## Occludin (OCLN) in Sus scrofa

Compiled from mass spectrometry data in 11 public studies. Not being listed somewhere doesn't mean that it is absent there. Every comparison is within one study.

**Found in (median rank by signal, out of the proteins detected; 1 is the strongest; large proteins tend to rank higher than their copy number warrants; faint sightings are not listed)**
  anterior pituitary cells  no. 1300 of 6400 (1 study)
  endometrium  no. 1300 of 5100 (1 study)
  lung  no. 1400 of 4600 (1 study)
  lung  no. 2100 of 6100 (1 study)
  stomach fundus  no. 1300 of 2400 (1 study)
  pancreatic ductal organoids  no. 3000 of 8300 (1 study)
  pancreas  no. 3300 of 6500 (2 studies, 2600 to 4100)
  pituitary gland  no. 3400 of 6400 (1 study)
  liver  no. 3700 of 5600 (1 study)

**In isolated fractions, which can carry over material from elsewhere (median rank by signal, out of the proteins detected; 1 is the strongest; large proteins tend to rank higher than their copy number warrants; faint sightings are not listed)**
  gastric parietal cells, stimulation-associated vesicles  no. 370 of 2400 (1 study)
  gastric parietal cells, tubulovesicles  no. 480 of 2400 (1 study)